## Mannosyl-oligosaccharide glucosidase (NCU01768) in Neurospora crassa

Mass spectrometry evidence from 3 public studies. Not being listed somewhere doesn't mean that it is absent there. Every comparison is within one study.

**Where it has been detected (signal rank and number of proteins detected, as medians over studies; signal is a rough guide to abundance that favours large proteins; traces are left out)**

  mycelium; no. 90 of 3600 (1 study)
  conidia; no. 210 of 3600 (1 study)
  cultured cells; no. 470 of 3200 (2 studies, 340 to 600)